Culture medium of human BT-474 breast cancer cells treated with 20 µM rotenone

BT-474 human breast carcinoma cells in RPMI-1640 with dialysed serum received 20 µM rotenone or the DMSO vehicle for 24 h, and the spent medium was then analysed. Rotenone binds mitochondrial complex I and stops it from oxidising NADH.

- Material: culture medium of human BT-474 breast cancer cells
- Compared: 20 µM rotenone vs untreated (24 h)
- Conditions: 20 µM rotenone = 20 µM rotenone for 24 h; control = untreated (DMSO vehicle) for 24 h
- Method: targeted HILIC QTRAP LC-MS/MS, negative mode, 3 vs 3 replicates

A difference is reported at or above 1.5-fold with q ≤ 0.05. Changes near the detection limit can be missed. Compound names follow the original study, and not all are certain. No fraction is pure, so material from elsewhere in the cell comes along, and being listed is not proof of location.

Of 74 compounds tested, 6 were higher and 2 lower in “20 µM rotenone” than in “control”.

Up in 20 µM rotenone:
- 4-Aminobenzoic acid | 8.1-fold
- Lactic acid | 3.3-fold
- Taurine | 2.6-fold
- Fumaric acid | 2.4-fold
- Malic acid | 2.3-fold
- Acetic acid | 2.2-fold

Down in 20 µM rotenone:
- 2-Oxoglutaric acid | 2-fold
- Glucose | 1.8-fold

Lactate release and glucose uptake both increase, consistent with glycolytic compensation for lost respiration. Malate and fumarate rise in the medium while 2-oxoglutarate falls; this concentration is far above that needed to block complex I, so off-target effects are possible.